Felis catus Beta-hexosaminidase (HEXA)

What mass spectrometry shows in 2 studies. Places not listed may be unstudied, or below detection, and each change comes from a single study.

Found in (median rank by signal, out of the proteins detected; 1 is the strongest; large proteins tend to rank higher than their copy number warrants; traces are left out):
* connective tissue | rank 1100 of 1800 (1 study)
* renal cortex | rank 1400 of 2600 (1 study)
* renal medulla | rank 1700 of 2400 (1 study)